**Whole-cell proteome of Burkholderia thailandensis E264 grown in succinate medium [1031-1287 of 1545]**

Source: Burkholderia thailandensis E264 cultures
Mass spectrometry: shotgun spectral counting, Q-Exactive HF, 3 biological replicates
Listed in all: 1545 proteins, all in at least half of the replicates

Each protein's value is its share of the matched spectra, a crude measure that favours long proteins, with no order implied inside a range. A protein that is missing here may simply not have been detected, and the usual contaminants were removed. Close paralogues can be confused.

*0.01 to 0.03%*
ATP synthase subunit alpha 2 (atpA2); dTTP/UTP pyrophosphatase (BTH_I1009); 3-demethoxyubiquinol 3-hydroxylase (coq7); 1-deoxy-D-xylulose 5-phosphate reductoisomerase (dxr); Ferrochelatase (hemH); Imidazoleglycerol-phosphate dehydratase (hisB); Imidazole glycerol phosphate synthase subunit HisF (hisF); Phosphatidylglycerol--prolipoprotein diacylglyceryl transferase (lgt); Lipoyl synthase (lipA); Methylglyoxal synthase (mgsA); Nod factor export ATP-binding protein I (nodI); NADH-quinone oxidoreductase subunit I (nuoI); Ribonuclease PH (rph); NADH-quinone oxidoreductase subunit NuoE (WP_004185492.1); 30S ribosomal protein S20 (WP_004189743.1); hypothetical protein (WP_004201048.1); 50S ribosomal protein L30 (WP_004202755.1); cell division protein ZapA (WP_006024874.1); protein TolQ (WP_006025431.1); ABC transporter ATP-binding protein/permease (WP_009888497.1); outer membrane lipid asymmetry maintenance protein MlaD (WP_009888512.1); histidine triad nucleotide-binding protein (WP_009888543.1); TlpA family protein disulfide reductase (WP_009888967.1); bifunctional 4-hydroxy-2-oxoglutarate aldolase/2-dehydro-3-deoxy-phosphogluconate aldolase (WP_009889068.1); amino acid ABC transporter permease (WP_009889083.1); glutathione S-transferase N-terminal domain-containing protein (WP_009889154.1); FMN-binding glutamate synthase family protein (WP_009889156.1); pyrroline-5-carboxylate reductase (WP_009889216.1); 2-amino-4-hydroxy-6-hydroxymethyldihydropteridine diphosphokinase (WP_009889265.1); alanine--glyoxylate aminotransferase family protein (WP_009889427.1).
IS66 family transposase (WP_009889500.1); lipid IV(A) 3-deoxy-D-manno-octulosonic acid transferase (WP_009889609.1); pyridoxal phosphate-dependent aminotransferase (WP_009889658.1); replication-associated recombination protein A (WP_009889709.1); radical SAM family heme chaperone HemW (WP_009889744.1); chorismate mutase (WP_009889762.1); adenosine deaminase (WP_009889805.1); 3-phosphoserine/phosphohydroxythreonine transaminase (WP_009889835.1); thymidylate synthase (WP_009889930.1); acyl-CoA thioesterase (WP_009889934.1); S49 family peptidase (WP_009889982.1); beta-N-acetylhexosaminidase (WP_009890023.1); copper chaperone PCu(A)C (WP_009890036.1); hopanoid biosynthesis associated radical SAM protein HpnJ (WP_009890053.1); glutathione S-transferase family protein (WP_009890069.1); urocanate hydratase (WP_009890114.1); DNA-3-methyladenine glycosylase (WP_009890293.1); ribonuclease E activity regulator RraA (WP_009890374.1); uracil-DNA glycosylase (WP_009890394.1); 50S ribosomal protein L3 N(5)-glutamine methyltransferase (WP_009890412.1); muramoyltetrapeptide carboxypeptidase (WP_009890501.1); FAD-dependent oxidoreductase (WP_009890628.1); CoA transferase (WP_009890801.1); efflux RND transporter periplasmic adaptor subunit (WP_009890937.1); zinc ribbon domain-containing protein (WP_009890969.1); ABC transporter substrate-binding protein (WP_009891107.1); ATP-binding protein (WP_009891165.1); acyl-CoA thioesterase (WP_009891605.1); metallophosphoesterase (WP_009891625.1); hypothetical protein (WP_009891792.1).
phosphohistidine phosphatase SixA (WP_009891880.1); YhbY family RNA-binding protein (WP_009891910.1); Hsp20/alpha crystallin family protein (WP_009891971.1); exodeoxyribonuclease V subunit beta (WP_009892041.1); SDR family oxidoreductase (WP_009892065.1); sensor histidine kinase (WP_009892096.1); M24 family metallopeptidase (WP_009892110.1); pyridoxal phosphate-dependent aminotransferase (WP_009892133.1); acyl-CoA dehydrogenase family protein (WP_009892146.1); alanyl-tRNA editing protein (WP_009892239.1); ribosome silencing factor (WP_009892287.1); c-type cytochrome [pseudomallei group] (WP_009892353.1); phosphoribosylglycinamide formyltransferase (WP_009892597.1); peptide-methionine (S)-S-oxide reductase MsrA (WP_009892698.1); HlyC/CorC family transporter (WP_009892892.1); DJ-1/PfpI family protein (WP_009892960.1); KpsF/GutQ family sugar-phosphate isomerase (WP_009893041.1); RNase adapter RapZ (WP_009893058.1); sigma-54 dependent transcriptional regulator (WP_009893189.1); SDR family oxidoreductase (WP_009893264.1); adenosylmethionine--8-amino-7-oxononanoate transaminase (WP_009893284.1); 4-hydroxy-tetrahydrodipicolinate synthase (WP_009893309.1); ABC transporter ATP-binding protein (WP_009893471.1); homoserine O-acetyltransferase (WP_009893578.1); sensor histidine kinase EsaS (WP_009893633.1); peptide deformylase (WP_009893641.1); hypothetical protein [pseudomallei group] (WP_009893706.1); type IVB secretion system protein IcmH/DotU (WP_009893758.1); phosphonopyruvate decarboxylase (WP_009893786.1); nitroreductase (WP_009893809.1).
hypothetical protein (WP_009893910.1); DUF3396 domain-containing protein [pseudomallei group] (WP_009893924.1); bacterioferritin [pseudomallei group] (WP_009893946.1); TauD/TfdA family dioxygenase (WP_009894047.1); diaminopimelate decarboxylase (WP_009894054.1); low-specificity L-threonine aldolase (WP_009894126.1); DUF1214 domain-containing protein (WP_009894148.1); hypothetical protein (WP_009894199.1); NAD-dependent epimerase/dehydratase family protein (WP_009894238.1); 4-hydroxy-3-methylbut-2-enyl diphosphate reductase (WP_009894247.1); adenosyl-hopene transferase HpnH (WP_009894248.1); dihydrolipoyl dehydrogenase (WP_009894349.1); fumarate/nitrate reduction transcriptional regulator Fnr (WP_009894572.1); excinuclease ABC subunit UvrA (WP_009894643.1); type VI secretion system baseplate subunit TssK (WP_009894732.1); GH92 family glycosyl hydrolase (WP_009894943.1); cytidine deaminase (WP_009895296.1); glycosyltransferase family 4 protein (WP_009895620.1); branched-chain amino acid transaminase (WP_009895644.1); TOBE domain-containing protein (WP_009895684.1); TIGR00730 family Rossman fold protein (WP_009895718.1); dienelactone hydrolase family protein (WP_009895729.1); ABC transporter substrate-binding protein (WP_009895783.1); bifunctional 2-methylcitrate dehydratase/aconitate hydratase (WP_009895809.1); GDP-mannose 4,6-dehydratase (WP_009895866.1); NADH:flavin oxidoreductase/NADH oxidase family protein (WP_009896072.1); type VI secretion system ATPase TssH (WP_009896189.1); SRPBCC family protein (WP_009896216.1); Tm-1-like ATP-binding domain-containing protein (WP_009896220.1); TetR family transcriptional regulator (WP_009896229.1).
chaperonin GroEL (WP_009896276.1); DUF2827 domain-containing protein (WP_009896347.1); OsmC family protein (WP_009896451.1); BCCT family transporter (WP_009896604.1); MHS family MFS transporter (WP_009896701.1); penicillin-binding protein 2 (WP_009896750.1); nitrate reductase subunit alpha, partial (WP_009896861.1); amidase (WP_009897300.1); GreA/GreB family elongation factor (WP_009897362.1); ribokinase (WP_009897418.1); nucleoside hydrolase (WP_009897419.1); PucR family transcriptional regulator ligand-binding domain-containing protein (WP_009897579.1); radical SAM protein (WP_009897698.1); class I SAM-dependent methyltransferase (WP_009908554.1); GFA family protein (WP_009908885.1); WP_009908944.1; helix-turn-helix domain-containing protein (WP_011400916.1); LysR family transcriptional regulator (WP_011401173.1); energy transducer TonB (WP_011401476.1); biopolymer transporter ExbD (WP_011401478.1); LemA family protein (WP_011401718.1); histidinol-phosphate transaminase (WP_011401783.1); TonB-dependent receptor (WP_011401882.1); lasso peptide isopeptide bond-forming cyclase (WP_011402377.1); sulfate ABC transporter permease subunit CysW (WP_011402389.1); presqualene diphosphate synthase HpnD (WP_019255161.1); tetratricopeptide repeat protein (WP_025369305.1); H-NS histone family protein (WP_025369862.1); ABC transporter substrate-binding protein (WP_025370067.1); PenI family class A extended-spectrum beta-lactamase (WP_025370306.1).
D-glycero-beta-D-manno-heptose-7-phosphate kinase (WP_080511617.1); AAA family ATPase (WP_082256683.1).

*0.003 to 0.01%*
Isocitrate dehydrogenase kinase/phosphatase (aceK); N-succinylglutamate 5-semialdehyde dehydrogenase (astD); Oxygen-dependent choline dehydrogenase (betA); dCTP deaminase (dcd); Methionyl-tRNA formyltransferase (fmt); Porphobilinogen deaminase (hemC); Heat-inducible transcription repressor HrcA (hrcA); Protease HtpX homolog (htpX); tRNA-specific 2-thiouridylase MnmA (mnmA); NAD kinase (nadK); Phosphate import ATP-binding protein PstB (pstB); tRNA N6-adenosine threonylcarbamoyltransferase (tsaD); Ubiquinone biosynthesis O-methyltransferase (ubiG); sn-glycerol-3-phosphate import ATP-binding protein UgpC (ugpC); Undecaprenyl-diphosphatase 1 (uppP1); UvrABC system protein C (uvrC); sulfurtransferase TusA family protein (WP_004193727.1); ATP-binding protein (WP_004194150.1); acyl carrier protein (WP_004197638.1); rhodanese-like domain-containing protein (WP_006024417.1); glycerophosphodiester phosphodiesterase (WP_009888486.1); imidazole glycerol phosphate synthase subunit HisH (WP_009888535.1); aminodeoxychorismate/anthranilate synthase component II (WP_009888707.1); CNP1-like family protein (WP_009888927.1); hypoxanthine-guanine phosphoribosyltransferase (WP_009888934.1).
barstar family protein (WP_009889020.1); DNA polymerase III subunit delta (WP_009889059.1); UbiH/UbiF/VisC/COQ6 family ubiquinone biosynthesis hydroxylase (WP_009889151.1); tRNA guanosine(34) transglycosylase Tgt (WP_009889199.1); glycolate oxidase subunit GlcF (WP_009889220.1); FAD-binding protein (WP_009889224.1); GDP-mannose 4,6-dehydratase (WP_009889301.1); aminotransferase class I/II-fold pyridoxal phosphate-dependent enzyme (WP_009889319.1); outer membrane beta-barrel protein (WP_009889485.1); DUF4136 domain-containing protein (WP_009889795.1); M48 family metallopeptidase (WP_009889905.1); histidine ammonia-lyase (WP_009890112.1); amino-acid N-acetyltransferase (WP_009890129.1); hypothetical protein (WP_009890196.1); OmpH family outer membrane protein (WP_009890452.1); threonine/serine dehydratase (WP_009890549.1); NRDE family protein (WP_009890667.1); recombination mediator RecR (WP_009890799.1); 3'-5' exonuclease (WP_009890809.1); ATP-binding protein (WP_009890974.1); alpha/beta hydrolase (WP_009891162.1); type II secretion system F family protein (WP_009891264.1); metabolite/H+ symporter (WP_009891286.1); ribose-5-phosphate isomerase RpiA (WP_009891406.1); 5'-methylthioadenosine/adenosylhomocysteine nucleosidase (WP_009891639.1).
AAA family ATPase (WP_009891812.1); GSCFA domain-containing protein (WP_009891973.1); SDR family oxidoreductase (WP_009891983.1); peroxiredoxin (WP_009892067.1); oxygen-dependent coproporphyrinogen oxidase (WP_009892282.1); MliC family protein (WP_009892335.1); META domain-containing protein (WP_009892340.1); MoxR family ATPase (WP_009892355.1); nicotinate-nucleotide--dimethylbenzimidazole phosphoribosyltransferase (WP_009892504.1); ABC transporter ATP-binding protein (WP_009892565.1); carbohydrate kinase (WP_009892742.1); response regulator (WP_009892758.1); threonylcarbamoyl-AMP synthase (WP_009892764.1); cyclic pyranopterin monophosphate synthase MoaC (WP_009892788.1); lactoylglutathione lyase (WP_009892905.1); enoyl-CoA hydratase (WP_009892928.1); LPS export ABC transporter periplasmic protein LptC (WP_009893044.1); TlpA family protein disulfide reductase (WP_009893188.1); MlaD family protein (WP_009893226.1); carbohydrate kinase (WP_009893348.1); SAM-dependent methyltransferase (WP_009893353.1); multifunctional CCA addition/repair protein (WP_009893452.1); phytanoyl-CoA dioxygenase family protein (WP_009893545.1); class I SAM-dependent rRNA methyltransferase (WP_009893556.1); response regulator transcription factor EsaR (WP_009893632.1).
chain-length determining protein (WP_009893902.1); putative multidrug efflux transcriptional regulator CeoR (WP_009894068.1); hypothetical protein (WP_009894136.1); AGE family epimerase/isomerase (WP_009894161.1); tartrate dehydrogenase (WP_009894515.1); siderophore-interacting protein (WP_009894531.1); 3-carboxy-cis,cis-muconate cycloisomerase (WP_009894594.1); efflux transporter outer membrane subunit (WP_009895391.1); MBL fold metallo-hydrolase (WP_009895426.1); aromatic-ring-hydroxylating dioxygenase subunit beta (WP_009895474.1); molybdate ABC transporter substrate-binding protein (WP_009895689.1); succinate dehydrogenase, cytochrome b556 subunit (WP_009895818.1); PilN family type IVB pilus formation outer membrane protein (WP_009896022.1); cbb3-type cytochrome c oxidase subunit I (WP_009896334.1); cation:proton antiporter (WP_009896744.1); fumarate/nitrate reduction transcriptional regulator Fnr (WP_009896852.1); ProQ/FinO family protein (WP_009897002.1); heavy metal response regulator transcription factor IrlR (WP_009897108.1); ATP-binding domain-containing protein (WP_009897268.1); IclR family transcriptional regulator (WP_009897340.1); hypothetical protein (WP_009897700.1); enoyl-CoA hydratase (WP_009897727.1); homoprotocatechuate degradation operon regulator HpaR (WP_009897765.1); autotransporter domain-containing protein (WP_009897853.1); cytochrome c4 (WP_009907921.1).
malate synthase G (WP_009908048.1); type IV pilus biogenesis protein (WP_011401021.1); type VI secretion system tip protein VgrG (WP_011401423.1); immunity 52 family protein [pseudomallei group] (WP_025369906.1); branched-chain amino acid ABC transporter substrate-binding protein (WP_025404075.1).